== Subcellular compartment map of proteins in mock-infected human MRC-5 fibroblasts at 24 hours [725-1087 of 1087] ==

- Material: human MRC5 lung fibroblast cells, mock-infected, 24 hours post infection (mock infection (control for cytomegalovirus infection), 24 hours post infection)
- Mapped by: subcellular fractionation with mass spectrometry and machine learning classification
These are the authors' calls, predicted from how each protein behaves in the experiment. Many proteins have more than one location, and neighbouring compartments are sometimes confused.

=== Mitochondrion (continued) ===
- COX20
- COX4I1
- COX5A
- COX5B
- COX6B1
- COX6C
- COX7A1
- COX7A2
- COX7A2L
- COX7C
- CPOX
- CPT2
- CRAT
- CRYZ; annotated in UniProt as cytoplasm
- CS
- CYB5R1; annotated in UniProt as membrane
- CYC1
- CYP27A1
- DAP3
- DARS2
- DBT
- DCXR; annotated in UniProt as membrane
- DECR1
- DHX30
- DIABLO
- DLAT
- DLD
- DLST
- DNAJC11
- DNAJC19
- DNAJC30
- DNLZ
- DTYMK
- DUT
- EARS2
- ECH1
- ECHS1
- ECI1
- ECI2
- ELAC2
- ENDOG
- ETFB
- ETFDH
- ETHE1
- EXOG
- FAHD1
- FAM136A
- FAM210A
- FAM210B
- FASTKD2
- FASTKD5
- FDX1
- FECH
- FH
- FLAD1
- FUNDC2
- GADD45GIP1
- GATB
- GATC
- GATD3
- GCDH
- GCSH
- GK
- GLRX5
- GLS
- GOT2
- GPD2
- GPX1
- GRPEL1
- GRPEL2
- GRSF1
- GSTK1; annotated in UniProt as peroxisome
- GTPBP10; annotated in UniProt as nucleus and nucleolus
- H1-5; annotated in UniProt as nucleus and chromosome
- H4C1; annotated in UniProt as nucleus and chromosome
- HADH
- HADHA
- HADHB
- HARS2
- HCCS
- HIBCH
- HINT2
- HMGCL
- HNRNPA1; annotated in UniProt as nucleus and cytoplasm
- HNRNPA2B1; annotated in UniProt as nucleus and nucleoplasm
- HNRNPA3; annotated in UniProt as nucleus
- HNRNPM; annotated in UniProt as nucleus and nucleolus
- HSD17B10
- HSDL1
- HSDL2
- HSPA9
- HSPE1
- HTRA2
- IARS2
- IDH2
- IDH3A
- IDH3B
- IDH3G
- ISCU
- IVD
- L2HGDH
- LACTB
- LARS2
- LETM1
- LETMD1
- LMNA; annotated in UniProt as nucleus and nucleoplasm
- LONP1
- LRPPRC
- LYRM7
- MAIP1
- MAOA
- MARCHF5
- MCCC1
- MCCC2
- MCEE
- MCU
- MDH2
- ME2
- MECR
- MFF
- MFN1
- MFN2
- MGARP
- MGME1
- MGST3
- MICOS13
- MICU1
- MICU2
- MICU3
- MIPEP
- MLYCD
- MPC2
- MRPL1
- MRPL11
- MRPL13
- MRPL14
- MRPL15
- MRPL16
- MRPL17
- MRPL18
- MRPL19
- MRPL2
- MRPL21
- MRPL23
- MRPL27
- MRPL3
- MRPL30
- MRPL34
- MRPL37
- MRPL38
- MRPL39
- MRPL40
- MRPL41
- MRPL43
- MRPL44
- MRPL45
- MRPL46
- MRPL47
- MRPL48
- MRPL50
- MRPL51
- MRPL53
- MRPL55
- MRPL57
- MRPL58
- MRPL9
- MRPS10
- MRPS11
- MRPS12
- MRPS15
- MRPS16
- MRPS17
- MRPS18A
- MRPS18B
- MRPS2
- MRPS21
- MRPS22
- MRPS23
- MRPS25
- MRPS26
- MRPS27
- MRPS28
- MRPS33
- MRPS34
- MRPS35
- MRPS5
- MRPS7
- MRPS9
- MRRF
- MT-CO2
- MT-CYB
- MTCH1
- MTCH2
- MTHFD1L
- MTHFD2
- MTIF3
- MTX1
- NADK2
- NDUFA10
- NDUFA11
- NDUFA12
- NDUFA2
- NDUFA4
- NDUFA5
- NDUFA6
- NDUFA8
- NDUFA9
- NDUFAB1
- NDUFAF1
- NDUFAF2
- NDUFAF4
- NDUFB1
- NDUFB10
- NDUFB11
- NDUFB3
- NDUFB4
- NDUFB5
- NDUFB6
- NDUFB7
- NDUFB8
- NDUFB9
- NDUFC1
- NDUFC2-KCTD14
- NDUFS1
- NDUFS2
- NDUFS5
- NDUFS6
- NDUFS8
- NDUFV1
- NDUFV3
- NFU1
- NIPSNAP1
- NIPSNAP2
- NLN
- NME3
- NME4
- NNT
- NSUN4
- NT5C3A; annotated in UniProt as cytoplasm and endoplasmic reticulum
- NT5DC2; annotated in UniProt as cytoplasm
- NT5DC3
- NUBPL
- NUDT19; annotated in UniProt as peroxisome
- OAT
- OXA1L
- OXCT1
- PARL
- PC
- PCCA
- PCCB
- PCK2
- PDE12
- PDHA1
- PDHB
- PDHX
- PDK1
- PDP1
- PDPR
- PHB1
- PITRM1
- PLGRKT; annotated in UniProt as cell membrane
- PMPCB
- PNKD
- PNPT1
- POLDIP2
- PPIF
- PRDX3
- PRDX5
- PRKDC; annotated in UniProt as nucleus and nucleolus
- PTCD3
- PTGES2; annotated in UniProt as Golgi and cytoplasm
- PTRH1
- PUS1
- PXMP4; annotated in UniProt as peroxisome
- PYCR1
- PYCR2
- RARS2
- RDH13
- RHOT1
- RHOT2
- RMDN1; annotated in UniProt as cytoplasm and cytoskeleton
- RMDN3
- ROMO1
- SAMM50
- SARS2
- SCO1
- SCO2
- SDHA
- SDHB
- SFXN1
- SFXN3
- SHMT2
- SIRT3
- SLC25A1
- SLC25A11
- SLC25A12
- SLC25A13
- SLC25A20
- SLC25A22
- SLC25A24
- SLC25A3
- SLC25A4
- SLC25A46
- SLC25A51
- SLC25A6
- SMC4; annotated in UniProt as nucleus and cytoplasm
- SOD2
- SPATA20; annotated in UniProt as secreted
- SPG7
- SPRYD4
- SSBP1
- STOML2
- SUCLA2
- SUCLG2
- SUOX
- SUPV3L1
- SURF1
- SYNJ2BP
- TACO1
- TAMM41
- TARS2
- TBRG4
- TFAM
- TFB1M
- TFB2M
- TIMM10
- TIMM21
- TIMM44
- TIMM50
- TIMM8A
- TIMM8B
- TIMM9
- TK2
- TMEM11
- TMEM135
- TMEM65
- TOMM22
- TOMM40
- TOMM5
- TOMM70
- TRABD
- TRIAP1
- TRMT10C
- TRNT1
- TSFM
- TSPO
- TST
- TTC19
- TUFM
- TXN2
- TXNRD2
- UQCC2
- UQCR10
- UQCRB
- UQCRFS1
- UQCRH
- UQCRQ
- VDAC2
- VDAC3
- VWA8
- XPNPEP3
- YARS2
- YME1L1